Tbl1x – Transducin (beta)-like 1 X-linked in Rattus norvegicus [A0A0G2JY80]

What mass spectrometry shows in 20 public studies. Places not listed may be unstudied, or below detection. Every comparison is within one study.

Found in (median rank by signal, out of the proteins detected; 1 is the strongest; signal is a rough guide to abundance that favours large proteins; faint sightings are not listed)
INS-1E cells | no. 1500 of 6300 (2 studies, 1200 to 1800)
PC12 cells | no. 1300 of 3900 (1 study)
thymus | no. 1300 of 3800 (1 study)
INS-1 cells | no. 1800 of 5000 (1 study)
cultured neuronal cells | no. 2000 of 6300 (1 study)
heart primordium | no. 2400 of 7200 (1 study)
primitive heart tube | no. 2600 of 7100 (1 study)
bone marrow mesenchymal stromal cells | no. 2600 of 7300 (1 study)
frontal cortex | no. 2600 of 6700 (1 study)
lung | no. 3100 of 7600 (2 studies, 2800 to 3400)
neurointermediate lobe of pituitary | no. 3100 of 7400 (2 studies, 2700 to 3500)
astrocytes | no. 2200 of 3700 (1 study)
left atrium | no. 3000 of 5600 (1 study)
heart | no. 3400 of 6700 (1 study)
right atrium | no. 3100 of 5700 (1 study)
glomerulus | no. 3400 of 6200 (1 study)
kidney tubules | no. 3700 of 5900 (1 study)
NR8383 cells | no. 3800 of 6000 (1 study)
left ventricle | no. 3600 of 5400 (1 study)
hippocampus | no. 4100 of 6700 (2 studies, 2700 to 5500)
testis | no. 3800 of 5600 (1 study)

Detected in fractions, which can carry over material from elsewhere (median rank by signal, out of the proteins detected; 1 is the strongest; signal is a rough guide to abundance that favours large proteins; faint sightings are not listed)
INS-1E cells, membranes | no. 1400 of 9300 (1 study)
INS-1E cells, nucleus | no. 1900 of 9300 (1 study)
INS-1E cells, cytoplasm | no. 2000 of 6800 (1 study)

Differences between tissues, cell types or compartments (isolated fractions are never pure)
cytoplasm vs total lysate, in Rattus norvegicus INS-1E cells: 1.7x lower (n=3)
right atrium vs right ventricle, in heart tissue of rats: 2.1x higher (n=3)